# SERPINA4 (Kallistatin) in Homo sapiens

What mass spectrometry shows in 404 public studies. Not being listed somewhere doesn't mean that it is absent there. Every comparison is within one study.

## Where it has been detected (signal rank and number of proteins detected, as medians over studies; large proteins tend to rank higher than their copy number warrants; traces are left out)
  exhaled breath condensate [no. 38 of 270 (1 study)]
  surgical drain fluid [no. 120 of 1700 (1 study)]
  aortic valve [no. 190 of 3800 (1 study)]
  aqueous humor [no. 94 of 740 (6 studies, 81 to 190)]
  amniotic fluid [no. 140 of 1700 (2 studies, 130 to 160)]
  follicular fluid [no. 96 of 590 (2 studies, 71 to 120)]
  seminal plasma [no. 110 of 780 (1 study)]
  drain fluid [no. 160 of 1500 (1 study)]
  mitral valve [no. 240 of 3000 (1 study)]
  vitreous humor [no. 120 of 640 (3 studies, 120 to 210)]
  mural thrombus [no. 200 of 1700 (1 study)]
  dermal interstitial fluid [no. 110 of 480 (1 study)]
  exhaled breath condensate (Homo sapiens with Mycobacterium tuberculosis) [no. 83 of 240 (1 study)]
  intervertebral disc [no. 220 of 1400 (1 study)]
  wound fluid [no. 170 of 750 (1 study)]
  cerebrospinal fluid [no. 170 of 720 (29 studies, middle half 140 to 230)]
  blood serum [no. 110 of 320 (33 studies, middle half 99 to 140)]
  blood plasma [no. 110 of 320 (73 studies, middle half 100 to 140)]
  synovial fluid [no. 120 of 310 (3 studies, 110 to 120)]
  dental calculus (microbial community with Homo sapiens) [no. 70 of 100 (1 study)]
  carotid atherosclerotic plaque [no. 390 of 3000 (2 studies, 300 to 480)]
  gingival crevicular fluid (Homo sapiens with microbial community) [no. 350 of 2500 (1 study)]
  bile [no. 330 of 2000 (2 studies, 210 to 440)]
  cord blood plasma [no. 100 of 150 (1 study)]
  semen [no. 310 of 1300 (2 studies, 250 to 380)]
  uterine fluid [no. 440 of 2400 (1 study)]
  blood plasma (Homo sapiens with Severe acute respiratory syndrome coronavirus 2) [no. 150 of 290 (1 study)]
  infrarenal aorta [no. 450 of 2300 (1 study)]
  seroma fluid [no. 140 of 210 (1 study)]
  sonicate fluid [no. 420 of 1900 (2 studies, 240 to 590)]
  blood [no. 320 of 950 (1 study)]
  meninges [no. 580 of 3100 (1 study)]
  placenta [no. 520 of 2500 (1 study)]
  uterosacral ligament [no. 320 of 870 (1 study)]
  carotid artery [no. 510 of 2200 (1 study)]
  bronchoalveolar lavage fluid [no. 530 of 1900 (4 studies, 49 to 1100)]
  urine [no. 450 of 1300 (10 studies, middle half 350 to 470)]
  ovary [no. 600 of 2300 (1 study)]
  nasal secretions [no. 480 of 1400 (1 study)]
  lymph node perfusate [no. 490 of 1500 (1 study)]
  seminal vesicle [no. 550 of 1800 (1 study)]
  ocular surface [no. 540 of 1600 (1 study)]
  breast [no. 730 of 2600 (5 studies, 520 to 2200)]
  sputum [no. 610 of 1800 (2 studies, 550 to 660)]
  femoral artery [no. 880 of 3600 (1 study)]
  arterial media [no. 380 of 670 (1 study)]
  lung [no. 1200 of 5800 (5 studies, 510 to 2600)]
  metastatic pancreatic ductal adenocarcinoma tumor [no. 1400 of 7000 (1 study)]
  thyroid [no. 780 of 2200 (1 study)]
  hepatocyte spheroids [no. 1100 of 3700 (1 study)]
  left atrium [no. 1300 of 5300 (1 study)]
  temporal artery [no. 1200 of 4200 (1 study)]
  skull [no. 1200 of 4200 (2 studies, 710 to 1600)]
  trigeminal ganglion [no. 880 of 2300 (1 study)]
  pancreatic tumor stroma [no. 820 of 1900 (1 study)]
  skull bone marrow [no. 1200 of 4300 (1 study)]
  tear fluid [no. 980 of 2700 (6 studies, 760 to 1200)]
  anterior lens capsule [no. 1400 of 5500 (1 study)]
  heart left ventricle [no. 1600 of 6800 (2 studies, 550 to 2700)]
  muscle-tendon tissue [no. 1100 of 3000 (1 study)]
  occipital artery [no. 1300 of 4200 (1 study)]
  liver metastasis [no. 1700 of 7000 (1 study)]
  left atrial appendage [no. 960 of 2200 (1 study)]
  kidney tubulointerstitium [no. 1700 of 6800 (1 study)]
  pancreatic tumor [no. 1500 of 5100 (4 studies, 1000 to 1800)]
  visceral adipose tissue [no. 1000 of 2300 (3 studies, 990 to 1400)]
  thoracic aorta [no. 1700 of 6800 (1 study)]
  synovial membrane [no. 1800 of 7000 (1 study)]
  subcutaneous adipose tissue [no. 1500 of 4800 (2 studies, 1400 to 1600)]
  skin [no. 1300 of 3400 (9 studies, middle half 1100 to 1700)]
  thrombus [no. 800 of 1200 (1 study)]
  intervertebral disc (Homo sapiens with Mycobacterium tuberculosis) [no. 860 of 1400 (1 study)]
  melanoma [no. 1800 of 6100 (2 studies, 1600 to 2000)]
  thyroid gland [no. 1500 of 4100 (2 studies, 850 to 2200)]
  blood neutrophils [no. 1400 of 3600 (2 studies, 1300 to 1600)]
  pleura [no. 1800 of 5500 (1 study)]
  outer annulus fibrosus [no. 970 of 1500 (1 study)]
  left ventricle [no. 1900 of 5600 (4 studies, 1700 to 3300)]
  nasal mucosa [no. 1600 of 4000 (1 study)]
  skeletal muscle [no. 1400 of 2900 (6 studies, 320 to 2400)]
  vertebra [no. 2100 of 5700 (1 study)]
  vertebra bone marrow [no. 2000 of 5400 (1 study)]
  liver [no. 1900 of 4900 (14 studies, middle half 1600 to 2500)]
  heart [no. 1900 of 4300 (2 studies, 1100 to 2600)]
  paraganglioma [no. 1700 of 3500 (1 study)]
  right atrium [no. 2100 of 5200 (2 studies, 1600 to 2500)]
  pancreatic stroma [no. 1300 of 2000 (1 study)]
  kidney [no. 1900 of 4500 (3 studies, 1500 to 2900)]
  ovarian tumor [no. 2500 of 7300 (3 studies, 1800 to 5100)]
  left ventricle myocardium [no. 1500 of 2700 (2 studies, 1400 to 1600)]
  adrenal gland [no. 2400 of 6900 (2 studies)]
  stratum corneum [no. 1700 of 3500 (1 study)]
  colorectal tumor [no. 2700 of 8000 (2 studies, 1900 to 3400)]
  anus [no. 1500 of 2600 (1 study)]
  right atrial appendage [no. 1900 of 3900 (1 study)]
  lung tumor [no. 2300 of 5700 (4 studies, 1900 to 4400)]
  breast tumor [no. 2100 of 4900 (3 studies, 840 to 2700)]
  hepatocytes [no. 2200 of 5100 (3 studies, 2100 to 3100)]
  pancreas [no. 2400 of 6300 (2 studies, 2000 to 2900)]
  pelvis bone marrow [no. 2300 of 5500 (1 study)]
  choroid plexus organoids [no. 2500 of 6300 (1 study)]
  exocrine pancreas parenchyma [no. 1600 of 2500 (1 study)]
  olfactory mucosa [no. 1800 of 3300 (1 study)]
  colon [no. 2200 of 4800 (3 studies, 2100 to 2700)]
  pelvis [no. 2400 of 5400 (1 study)]
  exocrine pancreas [no. 2500 of 5800 (2 studies, 2100 to 2800)]
  interventricular septum [no. 2500 of 5400 (1 study)]
  colon mucosa [no. 2200 of 4200 (1 study)]
  medulloblastoma tumor [no. 3200 of 8300 (1 study)]
  ovarian carcinoma [no. 2300 of 4400 (1 study)]
  glioblastoma tumor [no. 2000 of 3100 (1 study)]
  brain [no. 2900 of 6300 (1 study)]
  esophagus [no. 2900 of 5800 (3 studies, 1000 to 3100)]
  urinary bladder [no. 2600 of 4600 (1 study)]
  myocardium [no. 3100 of 6000 (1 study)]
  medulloblastoma [no. 3500 of 7700 (2 studies, 3100 to 4000)]
  naive T cells [no. 3000 of 5400 (1 study)]
  soleus muscle [no. 2800 of 4700 (2 studies, 2100 to 3500)]
  oral squamous cell carcinoma [no. 2800 of 4600 (1 study)]
  pancreatic islets [no. 3000 of 5200 (2 studies, 1500 to 4600)]
  jejunal mucosa [no. 3400 of 6400 (1 study)]
  head and neck squamous cell carcinoma tumor [no. 4300 of 9200 (1 study)]
  pancreatic neuroendocrine neoplasm [no. 4200 of 7000 (1 study)]
  enteroids [no. 4100 of 6300 (1 study)]
  peripheral blood mononuclear cells [no. 4100 of 6500 (2 studies, 4000 to 4200)]
  HepG2 cells [no. 4900 of 8400 (2 studies, 4700 to 5100)]

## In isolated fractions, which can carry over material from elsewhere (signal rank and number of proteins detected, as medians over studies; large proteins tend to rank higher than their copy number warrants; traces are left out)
  pericardial fluid, depleted of abundant proteins [no. 43 of 380 (1 study)]
  HepaRG cells, culture medium [no. 40 of 260 (1 study)]
  aorta, heparin cation exchange peak [no. 120 of 1900 (1 study)]
  blood plasma, depleted of abundant proteins [no. 67 of 570 (34 studies, middle half 60 to 78)]
  blood serum, depleted of abundant proteins [no. 74 of 570 (15 studies, middle half 50 to 85)]
  blood plasma, depleted of abundant proteins (Homo sapiens with Salmonella enterica) [no. 62 of 350 (1 study)]
  amniotic fluid, depleted of abundant proteins (Homo sapiens with Human cytomegalovirus) [no. 100 of 960 (1 study)]
  kidney machine perfusate, depleted of abundant proteins [no. 83 of 600 (1 study)]
  aorta, anion exchange late peak [no. 150 of 1700 (1 study)]
  vitreous humor, depleted of abundant proteins [no. 54 of 210 (1 study)]
  iPSC-derived cardiomyocytes, culture medium [no. 160 of 1500 (1 study)]
  blood plasma, bead-enriched proteins [no. 70 of 240 (1 study)]
  cerebrospinal fluid, bead-enriched fraction [no. 140 of 880 (1 study)]
  primary hepatocytes, culture medium [no. 140 of 870 (1 study)]
  colorectal cancer organoids, culture medium [no. 300 of 3700 (1 study)]
  urine, extracellular vesicles [no. 210 of 1700 (6 studies, 110 to 480)]
  aorta, whole extract [no. 230 of 2000 (1 study)]
  synovial fluid, depleted of abundant proteins [no. 99 of 350 (1 study)]
  cerebrospinal fluid, extracellular vesicles [no. 190 of 1300 (1 study)]
  cerebrospinal fluid, depleted of abundant proteins [no. 150 of 750 (3 studies, 74 to 210)]
  ascites, depleted of abundant proteins [no. 120 of 420 (1 study)]
  blood plasma, perchloric acid-soluble fraction [no. 150 of 660 (1 study)]
  blood, depleted of abundant proteins [no. 170 of 710 (1 study)]
  blood plasma, extracellular vesicles [no. 240 of 930 (3 studies, 130 to 250)]
  amniotic fluid, extracellular vesicles [no. 480 of 3400 (3 studies, 360 to 840)]
  3D bone model, culture medium [no. 420 of 2300 (1 study)]
  Caco-2 cells, culture medium [no. 480 of 2200 (1 study)]
  COLO 205 cells, culture medium [no. 660 of 2200 (1 study)]

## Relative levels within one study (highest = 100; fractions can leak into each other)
  fractions of blood plasma: depleted of abundant proteins 100, whole 44, extracellular vesicles 41
  fractions of aorta: heparin cation exchange peak 100, anion exchange late peak 62, whole extract 30

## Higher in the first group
  MIS-C fully recovered vs MIS-C acute stage [blood plasma of children]: 3.2x (n=8)
  second vs first blood sample during COVID-19 hospitalization [serum of adults hospitalized with severe COVID-19]: 1.8x (n=27)
  third vs first blood sample during COVID-19 hospitalization [serum of adults hospitalized with severe COVID-19]: 1.9x (n=23)
  4 months after COVID-19 vs acute phase [serum from human adults depleted of abundant proteins]: 2.1x (n=16)
  subarachnoid hemorrhage vs control [cerebrospinal fluid from human patients]: 1.7x (n=4)
  Barrett's esophagus vs normal esophagus [esophageal biopsies from humans]: 2.5x (n=5)
  non-peripartum cardiomyopathy vs healthy donors [left ventricular myocardium of adult women]: 1.7x (n=4)
  10 mM FAC vs untreated [human Huh7 hepatoma cells]: 1.9x (n=4)
  10 mM FAC with copper vs untreated [human Huh7 hepatoma cells]: 2x (n=4)
  HFrEF with right ventricular dysfunction vs non-failing donor hearts [right ventricular myocardium of human hearts]: 2.7x (n=10)
  temozolomide for 6 days vs untreated [human U251 glioblastoma cells under continuous temozolomide treatment]: 2.8x (n=5)
  CKD stage 5 vs healthy controls [urine of adult people]: 4.6x (n=6)
  CKD stage 5 vs CKD stage 1 [urine of adult people]: 5.5x (n=9)
  reconditioning with whole blood vs decellularized [tissue-engineered human veins]: 4x (n=15)

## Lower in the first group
  adrenocortical tumour vs normal adrenal tissue [adrenal gland tissue from children]: 2.2x (n=32)
  biliary atresia vs healthy controls [blood plasma of infants]: 1.5x (n=9)
  acute-phase COVID-19 vs recovery phase [blood plasma proteins enriched on silica beads from COVID-19 patients]: 1.6x (n=16)
  MIS-C acute stage vs febrile viral infection [blood plasma of children]: 2.3x (n=16)
  rare dermatological genetic disease patients vs control patients [blood plasma from adult human patients with a rare dermatological genetic disease vs blood plasma from adult human control patients]: 1.9x (n=5)
  30-day non-survivors vs survivors, baseline plasma in acute decompensation of cirrhosis [abundant-protein-depleted blood plasma from patients with acute decompensation of cirrhosis]: 1.9x (n=50)
  COVID-19 patients vs healthy controls [high-abundance-protein-depleted serum from adult humans]: 1.6x (n=7)
  ARDS vs healthy controls [serum from human adults]: 3.5x (n=5)
  ventilator-associated pneumonia vs healthy controls [serum from human adults]: 2x (n=4)
  triple-negative breast tumor vs matched adjacent non-tumor tissue [surgically resected breast tissue from patients with triple-negative breast cancer]: 1.9x (n=9)
  ancestral SARS-CoV-2 (3 days) vs not infected [human Calu-3 lung adenocarcinoma cells]: 1.3x (n=3)
  alpha variant SARS-CoV-2 (3 days) vs not infected [human Calu-3 lung adenocarcinoma cells]: 1.5x (n=3)
  alpha variant SARS-CoV-2 (7 days) vs not infected [human Calu-3 lung adenocarcinoma cells]: 1.3x (n=3)
  colorectal cancer tumor vs adjacent normal tissue [colon tissue from colorectal cancer patients]: 1.7x (n=45)
  neoplastic parenchyma vs histologically healthy acinar parenchyma [microdissected parenchymal regions of pancreas from pancreatic ductal adenocarcinoma patients]: 2.3x (n=9)
  5 µM tebufenpyrad (24 h) vs DMSO solvent control [culture medium of differentiated human HepaRG cells]: 2.7x (n=3)
  10 µM tebufenpyrad (24 h) vs DMSO solvent control [culture medium of differentiated human HepaRG cells]: 9.1x (n=3)
  10 µM tebufenpyrad vs DMSO solvent control, 4 h [culture medium of differentiated human HepaRG cells]: 2.4x (n=3)
  10 µM tebufenpyrad vs DMSO solvent control, 8 h [culture medium of differentiated human HepaRG cells]: 3.2x (n=3)
  10 µM tebufenpyrad vs DMSO solvent control, 24 h [culture medium of differentiated human HepaRG cells]: 8x (n=3)
  diclofenac plus interleukin-6 vs interleukin-6 alone [human HepG2 hepatoma cells]: 2x (n=3)
  acetaminophen vs DMSO vehicle [human HepG2 hepatoma cells]: 1.9x (n=3)
  diclofenac vs DMSO vehicle [human HepG2 hepatoma cells]: 2.1x (n=3)
  periprosthetic joint infection vs non-infectious arthroplasty failure [sonicate fluid from arthroplasty components removed at revision surgery from people]: 2.8x (n=24)
  recipients 4 weeks after transplantation vs donors before transplantation [urine of people in living kidney transplantation]: 1.5x (n=23)
  recipients 1 year after transplantation vs donors before transplantation [urine of people in living kidney transplantation]: 3.2x (n=4)

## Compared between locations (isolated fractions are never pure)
  anion exchange late peak vs protein extract [guanidine-HCl extracts of thoracic aortic aneurysm tissue from patients]: 1.9x higher (n=4)
  heparin cation exchange peak vs protein extract [guanidine-HCl extracts of thoracic aortic aneurysm tissue from patients]: 2.9x higher (n=4)
  EV-rich SEC fraction vs bulk protein SEC fraction [Homo sapiens ascites]: 6x lower (n=12)
  extracellular vesicles vs neat plasma [Homo sapiens blood plasma]: 2.9x lower (n=2, technical repeats)
  nucleus vs cytosol, resting cells [Homo sapiens CD4+ T cells]: 1.6x higher (n=3)
  hepatic stellate cells vs hepatocytes [Homo sapiens]: quantified only in Hepatocytes (n=3)
  left atrium vs left ventricle [human heart tissue biopsies from patients undergoing mitral valve surgery]: 2.5x higher (n=3)
  liver sinusoidal endothelial cells vs hepatocytes [Homo sapiens]: quantified only in Hepatocytes (n=3)
  islets vs exocrine tissue, non-pregnant [Homo sapiens]: 2.8x lower (n=6)
  stroma vs tumor epithelium [Homo sapiens]: 7x higher (n=15)
  red blood cells vs dermal interstitial fluid [Homo sapiens]: 13x lower (n=5)
  skull vs pelvis [Homo sapiens]: 1.7x higher (n=15)
  subacromial bursa vs supraspinatus tendon [Homo sapiens]: 3.2x lower (n=7)

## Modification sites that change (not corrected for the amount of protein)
  S146 phosphorylation (P29622): activation for 18 h vs unstimulated [human Jurkat T cells]: 2.1x lower (n=3)